Chlorocebus sabaeus BAIAP2, BAI1 associated protein 2 [A0A0D9S4E8]

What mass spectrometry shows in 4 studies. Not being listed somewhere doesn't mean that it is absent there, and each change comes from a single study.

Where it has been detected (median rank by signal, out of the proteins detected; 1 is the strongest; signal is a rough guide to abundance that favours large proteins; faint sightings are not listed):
* COS-7 cells	no. 1800 of 7900 (1 study)
* Vero E6 cells	no. 2300 of 6100 (1 study)
* Vero E6 cells (Chlorocebus sabaeus with Severe acute respiratory syndrome coronavirus 2)	no. 2000 of 4400 (3 studies, 1500 to 2000)